# Adenosylhomocysteinase (ahcY) in Mycolicibacterium smegmatis

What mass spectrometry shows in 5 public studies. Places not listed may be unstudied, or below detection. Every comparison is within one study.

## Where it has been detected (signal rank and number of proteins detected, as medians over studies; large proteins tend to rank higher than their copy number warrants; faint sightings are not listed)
  cultured cells: rank 56 of 3200 (4 studies, 25 to 89)

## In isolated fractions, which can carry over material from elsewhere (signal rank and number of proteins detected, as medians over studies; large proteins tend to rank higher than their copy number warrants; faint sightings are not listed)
  cultured cells, soluble fraction: rank 11 of 1600 (1 study)
  cultured cells, ribosomes: rank 210 of 3100 (1 study)